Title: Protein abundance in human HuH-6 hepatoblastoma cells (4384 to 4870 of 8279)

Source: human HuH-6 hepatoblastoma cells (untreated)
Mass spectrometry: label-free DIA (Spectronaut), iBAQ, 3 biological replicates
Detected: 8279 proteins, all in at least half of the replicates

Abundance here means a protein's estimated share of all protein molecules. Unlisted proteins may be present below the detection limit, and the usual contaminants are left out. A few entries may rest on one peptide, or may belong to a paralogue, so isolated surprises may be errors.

4384. UBR5	7.3 ppm
4385. MED30	7.3 ppm
4386. AARS2	7.3 ppm
4387. HLCS	7.3 ppm
4388. METTL2A	7.3 ppm
4389. ANKMY2	7.3 ppm
4390. RCCD1	7.3 ppm
4391. ABCB8	7.3 ppm
4392. BUB1B	7.3 ppm
4393. ZWINT	7.3 ppm
4394. RASSF7	7.3 ppm
4395. IL6ST	7.3 ppm
4396. BCAR1	7.3 ppm
4397. CPTP	7.3 ppm
4398. PHC2	7.3 ppm
4399. SLC7A6	7.3 ppm
4400. RANBP9	7.3 ppm
4401. CDX2	7.2 ppm
4402. TARBP2	7.2 ppm
4403. RBP5	7.2 ppm
4404. SMARCC2	7.2 ppm
4405. NAB2	7.2 ppm
4406. TIMM10B	7.2 ppm
4407. CASTOR2	7.2 ppm
4408. RANBP10	7.2 ppm
4409. PTPRA	7.2 ppm
4410. MCL1	7.2 ppm
4411. STAM2	7.2 ppm
4412. DPH6	7.2 ppm
4413. KDSR	7.2 ppm
4414. MMACHC	7.2 ppm
4415. SLC39A7	7.2 ppm
4416. SUZ12	7.2 ppm
4417. DNAAF10	7.2 ppm
4418. SARDH	7.2 ppm
4419. SMAD3	7.2 ppm
4420. DNMT3B	7.2 ppm
4421. NRM	7.2 ppm
4422. KBTBD12	7.1 ppm
4423. TRIM33	7.1 ppm
4424. RNF126	7.1 ppm
4425. SPART	7.1 ppm
4426. ACOX2	7.1 ppm
4427. ZFAND2B	7.1 ppm
4428. MNAT1	7.1 ppm
4429. CARD11	7.1 ppm
4430. WASHC2A	7.1 ppm
4431. ZC3H7B	7.1 ppm
4432. WDR44	7.1 ppm
4433. ADH6	7.1 ppm
4434. TMF1	7.1 ppm
4435. STARD3NL	7.1 ppm
4436. MAGEA6	7.1 ppm
4437. TOM1L2	7.1 ppm
4438. ATP2C1	7.1 ppm
4439. STX6	7.1 ppm
4440. KMT2E	7.1 ppm
4441. DSCC1	7.1 ppm
4442. THAP11	7.1 ppm
4443. HTATSF1	7.1 ppm
4444. PRUNE1	7.1 ppm
4445. C11orf68	7.1 ppm
4446. PANK2	7.1 ppm
4447. MAPK8	7 ppm
4448. COX15	7 ppm
4449. SUOX	7 ppm
4450. BRAP	7 ppm
4451. RAB33B	7 ppm
4452. AMMECR1	7 ppm
4453. EOGT	7 ppm
4454. ZFAND5	7 ppm
4455. SOWAHC	7 ppm
4456. JUNB	7 ppm
4457. SPTLC2	7 ppm
4458. UEVLD	7 ppm
4459. RPP40	7 ppm
4460. COG3	7 ppm
4461. HSF1	7 ppm
4462. DNAJB2	7 ppm
4463. DHX57	7 ppm
4464. RBKS	7 ppm
4465. CYTH2	7 ppm
4466. MTERF3	7 ppm
4467. GLMN	7 ppm
4468. CREB3L2	7 ppm
4469. GAA	7 ppm
4470. VPS26C	7 ppm
4471. BIRC5	7 ppm
4472. ERCC2	7 ppm
4473. BAG5	7 ppm
4474. GSK3A	7 ppm
4475. HSD17B2	7 ppm
4476. RPS6KA5	6.9 ppm
4477. USP4	6.9 ppm
4478. PLCB1	6.9 ppm
4479. VPS52	6.9 ppm
4480. SLC25A16	6.9 ppm
4481. AGPAT1	6.9 ppm
4482. MAP1A	6.9 ppm
4483. REEP4	6.9 ppm
4484. CEBPA	6.9 ppm
4485. IHH	6.9 ppm
4486. MSX2	6.9 ppm
4487. NCK2	6.9 ppm
4488. ESS2	6.9 ppm
4489. DSN1	6.9 ppm
4490. ANKZF1	6.9 ppm
4491. LIMD1	6.9 ppm
4492. VMP1	6.9 ppm
4493. BAZ2A	6.9 ppm
4494. PSMG4	6.9 ppm
4495. ICA1	6.9 ppm
4496. SPATA33	6.9 ppm
4497. VPS53	6.9 ppm
4498. PIK3R4	6.8 ppm
4499. AHR	6.8 ppm
4500. ZHX2	6.8 ppm
4501. RXRA	6.8 ppm
4502. MSRB2	6.8 ppm
4503. BRD8	6.8 ppm
4504. CTDP1	6.8 ppm
4505. RCOR1	6.8 ppm
4506. ABCB10	6.8 ppm
4507. POLR2J	6.8 ppm
4508. HPS6	6.8 ppm
4509. ST14	6.8 ppm
4510. ANAPC16	6.8 ppm
4511. AGT	6.8 ppm
4512. FCHO2	6.8 ppm
4513. TADA3	6.8 ppm
4514. RIPK1	6.8 ppm
4515. TMED8	6.7 ppm
4516. OBSL1	6.7 ppm
4517. ITPR3	6.7 ppm
4518. ELF1	6.7 ppm
4519. BAD	6.7 ppm
4520. DIAPH3	6.7 ppm
4521. SESN2	6.7 ppm
4522. SPTY2D1	6.7 ppm
4523. MPHOSPH8	6.7 ppm
4524. SFT2D3	6.7 ppm
4525. CMTM6	6.7 ppm
4526. VWA8	6.7 ppm
4527. SP3	6.7 ppm
4528. INPPL1	6.7 ppm
4529. SHCBP1	6.7 ppm
4530. CD74	6.7 ppm
4531. DDA1	6.7 ppm
4532. TPD52L1	6.7 ppm
4533. RELL1	6.7 ppm
4534. WIPI2	6.7 ppm
4535. OPA3	6.7 ppm
4536. TBK1	6.7 ppm
4537. SLC27A3	6.7 ppm
4538. B2M	6.6 ppm
4539. MORC2	6.6 ppm
4540. ZFYVE16	6.6 ppm
4541. RAB12	6.6 ppm
4542. COX6A1	6.6 ppm, detected in 2 of 3
4543. SESTD1	6.6 ppm
4544. SP1	6.6 ppm
4545. RAC3	6.6 ppm
4546. LRRC42	6.6 ppm
4547. IFT74	6.6 ppm
4548. ZFAND1	6.6 ppm
4549. PRPF39	6.6 ppm
4550. RBMS2	6.6 ppm
4551. LGALS7	6.6 ppm
4552. NANP	6.6 ppm
4553. FCF1	6.6 ppm
4554. SERPINI1	6.6 ppm
4555. NKTR	6.6 ppm
4556. SNX30	6.6 ppm
4557. GGPS1	6.6 ppm
4558. CHD8	6.6 ppm
4559. ATL1	6.6 ppm
4560. TRIM56	6.6 ppm
4561. DMAC2	6.6 ppm
4562. ARHGEF12	6.6 ppm
4563. TP53BP2	6.6 ppm
4564. NHERF2	6.5 ppm
4565. MDN1	6.5 ppm
4566. SSNA1	6.5 ppm
4567. GLRX2	6.5 ppm
4568. CDC42EP1	6.5 ppm
4569. TBX3	6.5 ppm
4570. UBE2L6	6.5 ppm
4571. ARHGEF2	6.5 ppm
4572. HIP1	6.5 ppm
4573. HSD3B1	6.5 ppm
4574. LONP2	6.5 ppm
4575. MON2	6.5 ppm
4576. RBPJ	6.5 ppm
4577. PCBP4	6.5 ppm
4578. MAP7D3	6.5 ppm
4579. USP24	6.5 ppm
4580. YIPF6	6.5 ppm
4581. EIF1B	6.5 ppm
4582. RNF25	6.5 ppm
4583. AP4S1	6.5 ppm
4584. CNOT10	6.5 ppm
4585. AUH	6.5 ppm
4586. PPP1R12B	6.5 ppm
4587. OSBPL11	6.5 ppm
4588. RBM45	6.5 ppm
4589. KPNA5	6.5 ppm
4590. TAF4	6.5 ppm
4591. CHEK2	6.5 ppm
4592. TERF2IP	6.5 ppm
4593. HAUS8	6.5 ppm
4594. WRNIP1	6.5 ppm
4595. CAPN7	6.5 ppm
4596. PGC	6.4 ppm
4597. WDR26	6.4 ppm
4598. ALKBH4	6.4 ppm
4599. SMARCAD1	6.4 ppm
4600. FTSJ1	6.4 ppm
4601. MASTL	6.4 ppm
4602. FHIP2A	6.4 ppm
4603. DNM1	6.4 ppm
4604. PEG3	6.4 ppm
4605. SERPINE1	6.4 ppm
4606. FNTB	6.4 ppm
4607. ARL6IP6	6.4 ppm
4608. MAP3K20	6.4 ppm
4609. FRMD8	6.4 ppm
4610. SRGAP2	6.4 ppm
4611. UBIAD1	6.4 ppm
4612. SMC5	6.4 ppm
4613. DCAF1	6.4 ppm
4614. PPP3CA	6.4 ppm
4615. SPG21	6.4 ppm
4616. DHRS4	6.3 ppm
4617. RBM33	6.3 ppm
4618. ID1	6.3 ppm
4619. HAPLN1	6.3 ppm
4620. C3	6.3 ppm
4621. PTPN12	6.3 ppm
4622. PRPF18	6.3 ppm
4623. EPB41L5	6.3 ppm
4624. MDK	6.3 ppm
4625. CCDC85C	6.3 ppm
4626. SETD7	6.3 ppm
4627. ADO	6.3 ppm
4628. RAB6B	6.3 ppm
4629. PTDSS2	6.3 ppm
4630. USP36	6.3 ppm
4631. NADSYN1	6.3 ppm
4632. EFNB2	6.3 ppm
4633. FOSL1	6.3 ppm
4634. EXOC1	6.3 ppm
4635. NOM1	6.2 ppm
4636. ZDHHC5	6.2 ppm
4637. PABIR2	6.2 ppm
4638. FSAF1	6.2 ppm
4639. HOOK1	6.2 ppm
4640. GDA	6.2 ppm
4641. TYW5	6.2 ppm
4642. NFKB1	6.2 ppm
4643. GGA1	6.2 ppm
4644. COG2	6.2 ppm
4645. UBQLN2	6.2 ppm
4646. TRADD	6.2 ppm
4647. DVL2	6.2 ppm
4648. PARD3	6.2 ppm
4649. BABAM1	6.2 ppm
4650. BRMS1	6.2 ppm
4651. B3GALT6	6.2 ppm
4652. MARS2	6.2 ppm
4653. CRELD2	6.2 ppm
4654. PCBD2	6.2 ppm
4655. ABHD4	6.2 ppm
4656. PPFIA1	6.2 ppm
4657. HPCAL1	6.2 ppm
4658. USP28	6.2 ppm
4659. POGLUT2	6.2 ppm
4660. CAMK1	6.2 ppm
4661. APOBEC3F	6.2 ppm
4662. NSMCE2	6.2 ppm
4663. SSH3	6.1 ppm
4664. ISG20L2	6.1 ppm
4665. ARHGEF18	6.1 ppm
4666. BPGM	6.1 ppm
4667. DHTKD1	6.1 ppm
4668. ENTPD6	6.1 ppm
4669. UGGT2	6.1 ppm
4670. CEBPG	6.1 ppm
4671. ITGA5	6.1 ppm
4672. RIN1	6.1 ppm
4673. MED24	6.1 ppm
4674. RWDD1	6.1 ppm
4675. KIF21A	6.1 ppm
4676. GPD1	6.1 ppm
4677. FAS	6.1 ppm
4678. KBTBD4	6.1 ppm
4679. CHAF1A	6.1 ppm
4680. MED27	6.1 ppm
4681. DLGAP4	6.1 ppm
4682. VGLL4	6.1 ppm
4683. THNSL1	6.1 ppm
4684. SUDS3	6.1 ppm
4685. MTMR2	6 ppm
4686. NR2F6	6 ppm
4687. EFL1	6 ppm
4688. SNIP1	6 ppm
4689. PDPR	6 ppm
4690. PALLD	6 ppm
4691. RAB6C	6 ppm
4692. PFN3	6 ppm
4693. NUDT9	6 ppm
4694. ZDHHC3	6 ppm
4695. NR5A1	6 ppm
4696. FAM83G	6 ppm
4697. LRRC20	6 ppm
4698. RAB32	6 ppm
4699. SH2D4A	6 ppm
4700. TTK	6 ppm
4701. ZNF598	6 ppm
4702. MED19	6 ppm
4703. H6PD	6 ppm
4704. GIT1	6 ppm
4705. WDR6	6 ppm
4706. PHF3	6 ppm
4707. NCDN	6 ppm
4708. KANK1	6 ppm
4709. HAUS6	6 ppm
4710. IMPACT	6 ppm
4711. TSPAN6	6 ppm
4712. ALDH1A3	6 ppm
4713. ARRB2	6 ppm
4714. ALG9	5.9 ppm
4715. MLH1	5.9 ppm
4716. TXNRD2	5.9 ppm
4717. ARFGEF2	5.9 ppm
4718. TMEM201	5.9 ppm
4719. TMEM14C	5.9 ppm
4720. NFYB	5.9 ppm
4721. SGF29	5.9 ppm
4722. PPP2CA	5.9 ppm
4723. COA1	5.9 ppm
4724. ITPRID2	5.9 ppm
4725. NOL4L	5.9 ppm
4726. TNIK	5.9 ppm
4727. FADS3	5.9 ppm
4728. WASHC5	5.9 ppm
4729. TRIM14	5.9 ppm
4730. ATXN3	5.9 ppm
4731. CNNM3	5.9 ppm
4732. RABEP1	5.9 ppm
4733. UBXN2A	5.9 ppm
4734. MALT1	5.9 ppm
4735. HMGN2	5.9 ppm
4736. CPE	5.9 ppm
4737. WDR91	5.9 ppm
4738. WDR11	5.9 ppm
4739. GSKIP	5.9 ppm, detected in 2 of 3
4740. PRRC2B	5.9 ppm
4741. UCKL1	5.8 ppm
4742. PDP1	5.8 ppm
4743. CLIP2	5.8 ppm
4744. SLC26A2	5.8 ppm
4745. PRKRIP1	5.8 ppm
4746. IFI30	5.8 ppm
4747. ALDH3B1	5.8 ppm
4748. NKAP	5.8 ppm
4749. DSC2	5.8 ppm
4750. DHRS3	5.8 ppm
4751. SLC46A1	5.8 ppm
4752. MED8	5.8 ppm
4753. TIMMDC1	5.8 ppm
4754. GTPBP8	5.8 ppm
4755. WASHC4	5.8 ppm
4756. GCFC2	5.8 ppm
4757. EXOC4	5.8 ppm
4758. COG8	5.8 ppm
4759. STK38	5.8 ppm
4760. MALSU1	5.8 ppm
4761. USP19	5.8 ppm
4762. DCP1B	5.8 ppm
4763. LPIN2	5.8 ppm
4764. TRAPPC6B	5.8 ppm
4765. TRIM5	5.8 ppm
4766. TNS1	5.8 ppm
4767. ST3GAL6	5.8 ppm
4768. COBLL1	5.8 ppm
4769. GATC	5.8 ppm
4770. Mgu	5.8 ppm
4771. ZMIZ2	5.7 ppm
4772. PBX2	5.7 ppm
4773. F8A1	5.7 ppm
4774. PPM1H	5.7 ppm
4775. EXOC2	5.7 ppm
4776. HSPG2	5.7 ppm
4777. PTPN6	5.7 ppm
4778. ACTR6	5.7 ppm
4779. PIK3C3	5.7 ppm
4780. DDX31	5.7 ppm
4781. CHM	5.7 ppm
4782. MAGED1	5.7 ppm
4783. ZC3H8	5.7 ppm
4784. STX16	5.7 ppm
4785. ERF	5.7 ppm
4786. KIAA0319L	5.7 ppm
4787. SHOC2	5.7 ppm
4788. CFDP1	5.7 ppm
4789. ARHGAP5	5.7 ppm
4790. CLU	5.7 ppm
4791. DDX3Y	5.7 ppm
4792. TRIP11	5.7 ppm
4793. POTEJ	5.7 ppm
4794. TSC22D1	5.7 ppm
4795. USP16	5.7 ppm
4796. PTGR3	5.7 ppm
4797. MLLT1	5.6 ppm
4798. NSMCE3	5.6 ppm
4799. CCDC90B	5.6 ppm
4800. PSEN1	5.6 ppm
4801. RP9	5.6 ppm
4802. SORT1	5.6 ppm
4803. GEM	5.6 ppm
4804. ARHGAP29	5.6 ppm
4805. PPP1R9B	5.6 ppm
4806. NIPA1	5.6 ppm, detected in 2 of 3
4807. STBD1	5.6 ppm
4808. SELENOF	5.6 ppm
4809. LDLRAP1	5.6 ppm
4810. MORC3	5.6 ppm
4811. CNOT11	5.6 ppm
4812. ESRP2	5.6 ppm
4813. THEM4	5.6 ppm
4814. NKIRAS2	5.6 ppm
4815. FIBP	5.6 ppm
4816. SYTL2	5.6 ppm
4817. RAD51C	5.6 ppm
4818. TERF2	5.6 ppm
4819. GDAP2	5.6 ppm
4820. DAXX	5.6 ppm
4821. BDH2	5.6 ppm
4822. FAT1	5.6 ppm
4823. HABP2	5.6 ppm
4824. TSPYL1	5.6 ppm
4825. ATG7	5.6 ppm
4826. GTSF1	5.5 ppm
4827. NFRKB	5.5 ppm
4828. ARV1	5.5 ppm
4829. SMPD1	5.5 ppm
4830. PRMT7	5.5 ppm
4831. MINDY3	5.5 ppm
4832. PDLIM2	5.5 ppm
4833. C4orf36	5.5 ppm
4834. TAGLN3	5.5 ppm
4835. MT-ND3	5.5 ppm
4836. OCRL	5.5 ppm
4837. RNF181	5.5 ppm
4838. SLC17A5	5.5 ppm
4839. MICAL3	5.5 ppm
4840. USP3	5.5 ppm
4841. BTAF1	5.5 ppm
4842. NDUFB2	5.5 ppm, detected in 2 of 3
4843. CWF19L2	5.5 ppm
4844. MDP1	5.5 ppm
4845. FARP2	5.5 ppm
4846. SNX18	5.5 ppm
4847. INTS14	5.5 ppm
4848. NEK6	5.5 ppm
4849. RPAIN	5.5 ppm, detected in 2 of 3
4850. CBLL1	5.5 ppm
4851. VAC14	5.5 ppm
4852. RFX1	5.5 ppm
4853. CCNA2	5.5 ppm
4854. PARP4	5.5 ppm
4855. FTH1	5.4 ppm
4856. POLR3G	5.4 ppm
4857. SLC38A2	5.4 ppm
4858. TOR2A	5.4 ppm
4859. UBP1	5.4 ppm
4860. MMP15	5.4 ppm
4861. WDR13	5.4 ppm
4862. PLEKHA1	5.4 ppm
4863. RAD1	5.4 ppm
4864. NT5C3B	5.4 ppm
4865. YTHDC2	5.4 ppm
4866. CNOT4	5.4 ppm
4867. TAMM41	5.4 ppm
4868. RAPH1	5.4 ppm
4869. ANKRD46	5.4 ppm
4870. RCE1	5.4 ppm